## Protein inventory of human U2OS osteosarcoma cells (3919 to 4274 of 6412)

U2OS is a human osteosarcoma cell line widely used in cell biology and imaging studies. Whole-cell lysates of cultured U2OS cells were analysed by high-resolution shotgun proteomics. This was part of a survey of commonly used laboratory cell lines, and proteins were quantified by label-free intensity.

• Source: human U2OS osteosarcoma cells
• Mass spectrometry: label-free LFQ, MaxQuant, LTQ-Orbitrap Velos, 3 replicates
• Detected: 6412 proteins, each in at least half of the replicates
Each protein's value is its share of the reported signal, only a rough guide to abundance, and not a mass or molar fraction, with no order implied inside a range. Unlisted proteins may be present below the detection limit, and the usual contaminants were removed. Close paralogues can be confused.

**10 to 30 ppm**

| Symbol | Protein |
| --- | --- |
| ABHD11 | sn-1-specific diacylglycerol lipase ABHD11 |
| ABR | Active breakpoint cluster region-related protein |
| ABRAXAS1 | BRCA1-A complex subunit Abraxas 1 |
| ACAA1 | 3-ketoacyl-CoA thiolase, peroxisomal |
| ACBD5 | Acyl-CoA-binding domain-containing protein 5 |
| ACBD6 | Acyl-CoA-binding domain-containing protein 6 |
| ACTR10 | Actin-related protein 10 |
| ACTR5 | Actin-related protein 5 |
| ADD2 | Beta-adducin |
| AFG2B | ATPase family gene 2 protein homolog B |
| AKAP10 | A-kinase anchor protein 10, mitochondrial |
| AKAP13 | A-kinase anchor protein 13 |
| ALG1 | Chitobiosyldiphosphodolichol beta-mannosyltransferase |
| ANKRD28 | Serine/threonine-protein phosphatase 6 regulatory ankyrin repeat subunit A |
| ANKRD50 | Ankyrin repeat domain-containing protein 50 |
| ANXA8 | Annexin A8 |
| AP2A2 | AP-2 complex subunit alpha-2 |
| AP3S1 | AP-3 complex subunit sigma-1 |
| APOL2 | Apolipoprotein L2 |
| APPL2 | DCC-interacting protein 13-beta |
| ARL6IP4 | ADP-ribosylation factor-like protein 6-interacting protein 4 |
| ASB6 | Ankyrin repeat and SOCS box protein 6 |
| ATAD3B | ATPase family AAA domain-containing protein 3B |
| ATG2A | Autophagy-related protein 2 homolog A |
| ATP11B | Phospholipid-transporting ATPase IF |
| ATPAF2 | ATP synthase mitochondrial F1 complex assembly factor 2 |
| AUP1 | Lipid droplet-regulating VLDL assembly factor AUP1 |
| AVL9 | Late secretory pathway protein AVL9 homolog |
| BAP1 | Ubiquitin carboxyl-terminal hydrolase BAP1 |
| BCAR1 | Breast cancer anti-estrogen resistance protein 1 |
| BLOC1S1 | Biogenesis of lysosome-related organelles complex 1 subunit 1 |
| BLTP3B | Bridge-like lipid transfer protein family member 3B |
| BMI1 | Polycomb complex protein BMI-1 |
| C1orf198 | Uncharacterized protein C1orf198 |
| C3orf38 | Uncharacterized protein C3orf38 |
| C8orf82 | UPF0598 protein C8orf82 |
| C9J0X9 |  |
| CACNA2D1 | Voltage-dependent calcium channel subunit alpha-2/delta-1 |
| CACUL1 | CDK2-associated and cullin domain-containing protein 1 |
| CBR3 | Carbonyl reductase [NADPH] 3 |
| CCDC88A | Girdin |
| CCDC9 | Coiled-coil domain-containing protein 9 |
| CCM2 | Cerebral cavernous malformations 2 protein |
| CCNB2 | G2/mitotic-specific cyclin-B2 |
| CD47 | Leukocyte surface antigen CD47 |
| CDCA2 | Cell division cycle-associated protein 2 |
| CDKAL1 | Threonylcarbamoyladenosine tRNA methylthiotransferase |
| CELF2 | CUGBP Elav-like family member 2 |
| CHD3 | Chromodomain-helicase-DNA-binding protein 3 |
| CHTF18 | Chromosome transmission fidelity protein 18 homolog |
| CIC | Protein capicua homolog |
| CINP | Cyclin-dependent kinase 2-interacting protein |
| CLCN3 | H(+)/Cl(-) exchange transporter 3 |
| CLK1 | Dual specificity protein kinase CLK1 |
| CLSPN | Claspin |
| CMC2 | COX assembly mitochondrial protein 2 homolog |
| CMIP | C-Maf-inducing protein |
| CNOT10 | CCR4-NOT transcription complex subunit 10 |
| COA3 | Cytochrome c oxidase assembly factor 3 homolog, mitochondrial |
| COG3 | Conserved oligomeric Golgi complex subunit 3 |
| COG4 | Conserved oligomeric Golgi complex subunit 4 |
| COL6A2 | Collagen alpha-2(VI) chain |
| CORO2B | Coronin-2B |
| COX15 | Heme A synthase COX15 |
| CPT2 | Carnitine O-palmitoyltransferase 2, mitochondrial |
| CRTC2 | CREB-regulated transcription coactivator 2 |
| CRYBG3 | Very large A-kinase anchor protein |
| CSNK1G3 | Casein kinase I isoform gamma-3 |
| CTDP1 | RNA polymerase II subunit A C-terminal domain phosphatase |
| CTPS2 | CTP synthase 2 |
| CYTB | Cytochrome b |
| DCP1B | mRNA-decapping enzyme 1B |
| DCP2 | m7GpppN-mRNA hydrolase |
| DCTN5 | Dynactin subunit 5 |
| DDA1 | DET1- and DDB1-associated protein 1 |
| DDX60L | Probable ATP-dependent RNA helicase DDX60-like |
| DENND10/DENND10P1 | DENN domain-containing protein 10 |
| DHPS | Deoxyhypusine synthase |
| DHTKD1 | 2-oxoadipate dehydrogenase complex component E1 |
| DHX33 | ATP-dependent RNA helicase DHX33 |
| DMD | Dystrophin |
| DNTTIP1 | Deoxynucleotidyltransferase terminal-interacting protein 1 |
| DOCK10 | Dedicator of cytokinesis protein 10 |
| DOK1 | Docking protein 1 |
| DPAGT1 | UDP-N-acetylglucosamine--dolichyl-phosphate N-acetylglucosaminephosphotransferase |
| DPH1 | 2-(3-amino-3-carboxypropyl)histidine synthase subunit 1 |
| DPY30 | Protein dpy-30 homolog |
| DVL2 | Segment polarity protein dishevelled homolog DVL-2 |
| ECD | Protein ecdysoneless homolog |
| ECSIT | Evolutionarily conserved signaling intermediate in Toll pathway, mitochondrial |
| ECT2 | Protein ECT2 |
| EDRF1 | Erythroid differentiation-related factor 1 |
| EEFSEC | Selenocysteine-specific elongation factor |
| ELMOD2 | ELMO domain-containing protein 2 |
| EMC4 | ER membrane protein complex subunit 4 |
| EML2 | Echinoderm microtubule-associated protein-like 2 |
| EML3 | Echinoderm microtubule-associated protein-like 3 |
| EPB41L1 | Band 4.1-like protein 1 |
| EPG5 | Ectopic P granules protein 5 homolog |
| EPS8L2 | Epidermal growth factor receptor kinase substrate 8-like protein 2 |
| ERBB2 | Receptor tyrosine-protein kinase erbB-2 |
| ERF | ETS domain-containing transcription factor ERF |
| ETFDH | Electron transfer flavoprotein-ubiquinone oxidoreductase, mitochondrial |
| EXD2 | Exonuclease 3'-5' domain-containing protein 2 |
| EXOC3 | Exocyst complex component 3 |
| FADS3 | Fatty acid desaturase 3 |
| FAM136A | Protein FAM136A |
| FAM83G | Protein FAM83G |
| FAR1 | Fatty acyl-CoA reductase 1 |
| FASTKD3 | FAST kinase domain-containing protein 3, mitochondrial |
| FBXO3 | F-box only protein 3 |
| FER | Tyrosine-protein kinase Fer |
| FGF1 | Fibroblast growth factor 1 |
| FNBP1 | Formin-binding protein 1 |
| FNTA | Protein farnesyltransferase/geranylgeranyltransferase type-1 subunit alpha |
| FOCAD | Focadhesin |
| FZD6 | Frizzled-6 |
| GAMT | Guanidinoacetate N-methyltransferase |
| GGA3 | ADP-ribosylation factor-binding protein GGA3 |
| GINS2 | DNA replication complex GINS protein PSF2 |
| GLTP | Glycolipid transfer protein |
| GNB4 | Guanine nucleotide-binding protein subunit beta-4 |
| GNL3L | Guanine nucleotide-binding protein-like 3-like protein |
| GOLGA1 | Golgin subfamily A member 1 |
| GPATCH4 | G patch domain-containing protein 4 |
| GPATCH8 | G patch domain-containing protein 8 |
| HAGH | Hydroxyacylglutathione hydrolase, mitochondrial |
| HAUS3 | HAUS augmin-like complex subunit 3 |
| HDAC8 | Histone deacetylase 8 |
| HEBP2 | Heme-binding protein 2 |
| HIP1 | Huntingtin-interacting protein 1 |
| HIRIP3 | HIRA-interacting protein 3 |
| HLTF | Helicase-like transcription factor |
| IFT140 | Intraflagellar transport protein 140 homolog |
| ING5 | Inhibitor of growth protein 5 |
| INTS14 | Integrator complex subunit 14 |
| INTS6 | Integrator complex subunit 6 |
| INTS7 | Integrator complex subunit 7 |
| IPO13 | Importin-13 |
| IRF2BP2 | Interferon regulatory factor 2-binding protein 2 |
| JAGN1 | Protein jagunal homolog 1 |
| KCTD15 | BTB/POZ domain-containing protein KCTD15 |
| KDM3A | Lysine-specific demethylase 3A |
| KDM5C | Lysine-specific demethylase 5C |
| KIDINS220 | Kinase D-interacting substrate of 220 kDa |
| KMT2D | Histone-lysine N-methyltransferase 2D |
| KNOP1 | Lysine-rich nucleolar protein 1 |
| KRI1 | Protein KRI1 homolog |
| KRIT1 | Krev interaction trapped protein 1 |
| LCLAT1 | Lysocardiolipin acyltransferase 1 |
| LIN9 | Protein lin-9 homolog |
| LIPA | Lysosomal acid lipase/cholesteryl ester hydrolase |
| LOXL4 | Lysyl oxidase homolog 4 |
| LPCAT1 | Lysophosphatidylcholine acyltransferase 1 |
| LPCAT3 | Lysophospholipid acyltransferase 5 |
| LRRC1 | Leucine-rich repeat-containing protein 1 |
| LRRC8E | Volume-regulated anion channel subunit LRRC8E |
| LRSAM1 | E3 ubiquitin-protein ligase LRSAM1 |
| LYN | Tyrosine-protein kinase Lyn |
| MADD | MAP kinase-activating death domain protein |
| MAEA | E3 ubiquitin-protein transferase MAEA |
| MAGEA8 | Melanoma-associated antigen 8 |
| MAK16 | Protein MAK16 homolog |
| MAN1A1 | Mannosyl-oligosaccharide 1,2-alpha-mannosidase IA |
| MCU | Calcium uniporter protein, mitochondrial |
| MED10 | Mediator of RNA polymerase II transcription subunit 10 |
| MED12 | Mediator of RNA polymerase II transcription subunit 12 |
| MED16 | Mediator of RNA polymerase II transcription subunit 16 |
| MED19 | Mediator of RNA polymerase II transcription subunit 19 |
| METTL17 | Ribosome assembly protein METTL17, mitochondrial |
| MFSD5 | Molybdate-anion transporter |
| MGA | MAX gene-associated protein |
| MGRN1 | E3 ubiquitin-protein ligase MGRN1 |
| MIA2 | Melanoma inhibitory activity protein 2 |
| MIEN1 | Migration and invasion enhancer 1 |
| MISP | Mitotic interactor and substrate of PLK1 |
| MMTAG2 | Multiple myeloma tumor-associated protein 2 |
| MOCS1 | Molybdenum cofactor biosynthesis protein 1 |
| MOSPD2 | Motile sperm domain-containing protein 2 |
| MPP1 | 55 kDa erythrocyte membrane protein |
| MPZL1 | Myelin protein zero-like protein 1 |
| MRGBP | MRG/MORF4L-binding protein |
| MRPL14 | Large ribosomal subunit protein uL14m |
| MRPL28 | Large ribosomal subunit protein bL28m |
| MRPL30 | Large ribosomal subunit protein uL30m |
| MRPL57 | Large ribosomal subunit protein mL63 |
| MTX3 | Metaxin-3 |
| MYBL2 | Myb-related protein B |
| MYCBP2 | E3 ubiquitin-protein ligase MYCBP2 |
| MYL6B | Myosin light chain 6B |
| MYL9 | Myosin regulatory light polypeptide 9 |
| NAA20 | N-alpha-acetyltransferase 20 |
| NAT1 | Arylamine N-acetyltransferase 1 |
| NBEAL1 | Neurobeachin-like protein 1 |
| NDUFA12 | NADH dehydrogenase [ubiquinone] 1 alpha subcomplex subunit 12 |
| NDUFB1 | NADH dehydrogenase [ubiquinone] 1 beta subcomplex subunit 1 |
| NDUFB8 | NADH dehydrogenase [ubiquinone] 1 beta subcomplex subunit 8, mitochondrial |
| NECAP2 | Adaptin ear-binding coat-associated protein 2 |
| NEDD1 | Protein NEDD1 |
| NEDD4L | E3 ubiquitin-protein ligase NEDD4-like |
| NIPSNAP2 | Protein NipSnap homolog 2 |
| NOL8 | Nucleolar protein 8 |
| NSMAF | Protein FAN |
| NSMCE4A | Non-structural maintenance of chromosomes element 4 homolog A |
| NT5C3B | 7-methylguanosine phosphate-specific 5'-nucleotidase |
| NTAQ1 | Protein N-terminal glutamine amidohydrolase |
| NTMT1 | N-terminal Xaa-Pro-Lys N-methyltransferase 1 |
| NVL | Nuclear valosin-containing protein-like |
| NXN | Nucleoredoxin |
| OFD1 | Centriole and centriolar satellite protein OFD1 |
| OTUD7B | OTU domain-containing protein 7B |
| OXSM | 3-oxoacyl-[acyl-carrier-protein] synthase, mitochondrial |
| P3H4 | Endoplasmic reticulum protein SC65 |
| PALD1 | Paladin |
| PANK4 | 4'-phosphopantetheine phosphatase |
| PARS2 | Probable proline--tRNA ligase, mitochondrial |
| PCYOX1L | Prenylcysteine oxidase 1-like |
| PGGT1B | Geranylgeranyl transferase type-1 subunit beta |
| PHC2 | Polyhomeotic-like protein 2 |
| PIK3CA | Phosphatidylinositol 4,5-bisphosphate 3-kinase catalytic subunit alpha isoform |
| PIR | Pirin |
| PLD1 | Phospholipase D1 |
| PLEKHA5 | Pleckstrin homology domain-containing family A member 5 |
| PLEKHO2 | Pleckstrin homology domain-containing family O member 2 |
| PLIN2 | Perilipin-2 |
| POFUT2 | GDP-fucose protein O-fucosyltransferase 2 |
| POLD3 | DNA polymerase delta subunit 3 |
| POLE3 | DNA polymerase epsilon subunit 3 |
| POLR3D | DNA-directed RNA polymerase III subunit RPC4 |
| POM121C | Nuclear envelope pore membrane protein POM 121C |
| PPP1CC | Serine/threonine-protein phosphatase PP1-gamma catalytic subunit |
| PPP3CB | Serine/threonine-protein phosphatase 2B catalytic subunit beta isoform |
| PRORP | Mitochondrial ribonuclease P catalytic subunit |
| PRPF38B | Pre-mRNA-splicing factor 38B |
| PRUNE1 | Exopolyphosphatase PRUNE1 |
| PTGFRN | Prostaglandin F2 receptor negative regulator |
| PXDN | Peroxidasin homolog |
| QRSL1 | Glutamyl-tRNA(Gln) amidotransferase subunit A, mitochondrial |
| R3HCC1L | Coiled-coil domain-containing protein R3HCC1L |
| RAB11FIP5 | Rab11 family-interacting protein 5 |
| RAB43 | Ras-related protein Rab-43 |
| RAB4A | Ras-related protein Rab-4A |
| RAB5B | Ras-related protein Rab-5B |
| RACGAP1 | Rac GTPase-activating protein 1 |
| RANBP9 | Ran-binding protein 9 |
| RBBP5 | Retinoblastoma-binding protein 5 |
| RBM17 | Splicing factor 45 |
| RBM4B | RNA-binding protein 4B |
| RBM5 | RNA-binding protein 5 |
| RBMXL1 | RNA binding motif protein, X-linked-like-1 |
| RBPMS | RNA-binding protein with multiple splicing |
| RC3H1 | Roquin-1 |
| REEP3 | Receptor expression-enhancing protein 3 |
| REEP5 | Receptor expression-enhancing protein 5 |
| RELCH | RAB11-binding protein RELCH |
| REPS1 | RalBP1-associated Eps domain-containing protein 1 |
| RETREG3 | Reticulophagy regulator 3 |
| RFX1 | MHC class II regulatory factor RFX1 |
| RIOK1 | Serine/threonine-protein kinase RIO1 |
| RMC1 | Regulator of MON1-CCZ1 complex |
| RMDN2 | Regulator of microtubule dynamics protein 2 |
| RNASEH2A | Ribonuclease H2 subunit A |
| RNF126 | E3 ubiquitin-protein ligase RNF126 |
| RNF14 | E3 ubiquitin-protein ligase RNF14 |
| RNF181 | E3 ubiquitin-protein ligase RNF181 |
| RNGTT | mRNA-capping enzyme |
| RP5-1042K10.7-008 | Trinucleotide repeat containing 6B |
| RPL22L1 | Ribosomal protein eL22-like |
| RPL39/RPL39P5 | Large ribosomal subunit protein eL39 |
| RPP38 | Ribonuclease P protein subunit p38 |
| RRAGA | Ras-related GTP-binding protein A |
| RSBN1L | Lysine-specific demethylase RSBN1L |
| RUFY2 | RUN and FYVE domain-containing protein 2 |
| SAP30BP | SAP30-binding protein |
| SARS2 | Serine--tRNA ligase, mitochondrial |
| SCAF4 | SR-related and CTD-associated factor 4 |
| SCAMP1 | Secretory carrier-associated membrane protein 1 |
| SCPEP1 | Retinoid-inducible serine carboxypeptidase |
| SDC2 | Syndecan-2 |
| SETDB1 | Histone-lysine N-methyltransferase SETDB1 |
| SETX | Probable helicase senataxin |
| SFSWAP | Splicing factor, suppressor of white-apricot homolog |
| SGMS1 | Phosphatidylcholine:ceramide cholinephosphotransferase 1 |
| SIRT1 | NAD-dependent protein deacetylase sirtuin-1 |
| SLC16A7 | Monocarboxylate transporter 2 |
| SLC25A32 | Solute carrier family 25 member 32 |
| SLC29A1 | Equilibrative nucleoside transporter 1 |
| SLC30A7 | Zinc transporter 7 |
| SLC4A7 | Sodium bicarbonate cotransporter 3 |
| SMAD4 | Mothers against decapentaplegic homolog 4 |
| SNIP1 | Smad nuclear-interacting protein 1 |
| SNX27 | Sorting nexin-27 |
| SPART | Spartin |
| SPATS2 | Spermatogenesis-associated serine-rich protein 2 |
| SPNS1 | Protein spinster homolog 1 |
| SRP19 | Signal recognition particle 19 kDa protein |
| STAT2 | Signal transducer and activator of transcription 2 |
| STK11IP | Serine/threonine-protein kinase 11-interacting protein |
| STK24 | Serine/threonine-protein kinase 24 |
| STK25 | Serine/threonine-protein kinase 25 |
| STK39 | STE20/SPS1-related proline-alanine-rich protein kinase |
| STX12 | Syntaxin-12 |
| STX4 | Syntaxin-4 |
| SUGP1 | SURP and G-patch domain-containing protein 1 |
| SYNJ2BP | Synaptojanin-2-binding protein |
| TBC1D10A | TBC1 domain family member 10A |
| TBCEL | Tubulin-specific chaperone cofactor E-like protein |
| TBPL1 | TATA box-binding protein-like 1 |
| TEFM | Transcription elongation factor, mitochondrial |
| TENT4B | Terminal nucleotidyltransferase 4B |
| TGFBRAP1 | Transforming growth factor-beta receptor-associated protein 1 |
| THEM6 | Protein THEM6 |
| THNSL1 | Threonine synthase-like 1 |
| THOC7 | THO complex subunit 7 |
| TIMELESS | Protein timeless homolog |
| TIMM8A | Mitochondrial import inner membrane translocase subunit Tim8 A |
| TLE3 | Transducin-like enhancer protein 3 |
| TLN2 | Talin-2 |
| TM9SF1 | Transmembrane 9 superfamily member 1 |
| TM9SF2 | Transmembrane 9 superfamily member 2 |
| TMED8 | Protein TMED8 |
| TMEM201 | Transmembrane protein 201 |
| TMEM87B | Transmembrane protein 87B |
| TOP3A | DNA topoisomerase 3-alpha |
| TOP3B | DNA topoisomerase 3-beta-1 |
| TPRG1L | Tumor protein p63-regulated gene 1-like protein |
| TRAM1 | Translocating chain-associated membrane protein 1 |
| TRAPPC12 | Trafficking protein particle complex subunit 12 |
| TRIM3 | Tripartite motif-containing protein 3 |
| TRIM56 | E3 ubiquitin-protein ligase TRIM56 |
| TRIM58 | E3 ubiquitin-protein ligase TRIM58 |
| TRIP11 | Thyroid receptor-interacting protein 11 |
| TRUB2 | Pseudouridylate synthase TRUB2, mitochondrial |
| TTC14 | Tetratricopeptide repeat protein 14 |
| TTK | Dual specificity protein kinase TTK |
| TUBGCP6 | Gamma-tubulin complex component 6 |
| TXNRD2 | Thioredoxin reductase 2, mitochondrial |
| UAP1L1 | UDP-N-acetylhexosamine pyrophosphorylase-like protein 1 |
| UBP1 | Upstream-binding protein 1 |
| USP6NL | USP6 N-terminal-like protein |
| UXS1 | UDP-glucuronic acid decarboxylase 1 |
| VAV2 | Guanine nucleotide exchange factor VAV2 |
| VIPAS39 | Spermatogenesis-defective protein 39 homolog |
| VPS11 | Vacuolar protein sorting-associated protein 11 homolog |
| VPS36 | Vacuolar protein-sorting-associated protein 36 |
| VPS37C | Vacuolar protein sorting-associated protein 37C |
| VPS53 | Vacuolar protein sorting-associated protein 53 homolog |
| VTI1B | Vesicle transport through interaction with t-SNAREs homolog 1B |
| WDR89 | WD repeat-containing protein 89 |
| WIPF2 | WAS/WASL-interacting protein family member 2 |
| WNK2 | Serine/threonine-protein kinase WNK2 |
| XRCC4 | DNA repair protein XRCC4 |
| XYLB | Xylulose kinase |
| YRDC | Threonylcarbamoyl-AMP synthase |
| ZC3HC1 | Zinc finger C3HC-type protein 1 |
| ZGPAT | Zinc finger CCCH-type with G patch domain-containing protein |